# CDHR1, Cadherin-related family member 1, Homo sapiens

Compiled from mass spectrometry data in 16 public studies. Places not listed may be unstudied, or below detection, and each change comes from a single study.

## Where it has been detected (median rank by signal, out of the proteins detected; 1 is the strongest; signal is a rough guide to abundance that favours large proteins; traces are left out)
* vitreous humor [no. 260 of 600 (4 studies, 210 to 440)]
* aqueous humor [no. 330 of 780 (5 studies, 160 to 380)]
* D283 Med cells [no. 3000 of 9600 (1 study)]
* colon organoids [no. 5100 of 7500 (1 study)]
* medulloblastoma [no. 5600 of 8200 (1 study)]
* medulloblastoma tumor [no. 5700 of 8300 (1 study)]

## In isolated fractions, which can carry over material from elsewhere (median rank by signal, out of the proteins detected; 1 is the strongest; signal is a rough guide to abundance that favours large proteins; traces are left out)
* HEK293 cells, culture medium [no. 270 of 1300 (1 study)]

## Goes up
* goblet cells of human colon organoids grown in vitro vs stem cells of human colon organoids grown in vitro; goblet cells vs stem cells: 1.8-fold (n=3)
* human ReNcell neural stem cells differentiated into neurons; day 3 vs day 0 of neuronal induction, 3D culture: 1.8-fold (n=2)
* human ReNcell neural stem cells differentiated into neurons; day 8 vs day 0 of neuronal induction, 3D culture: 2.7-fold (n=2)
* human ReNcell neural stem cells differentiated into neurons; day 18 vs day 0 of neuronal induction, 3D culture: 3.7-fold (n=2)

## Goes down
* conditioned medium of human DiFi colorectal cancer cells; 3D bioreactor vs 2D plate culture, exomeres: quantified only in Exomere 2D (n=3)

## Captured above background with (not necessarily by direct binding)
* anti-ITM2B immunoprecipitates from post-mortem human retina; mouse anti-ITM2B pull-down vs mouse IgG control: 13-fold (n=3, technical repeats)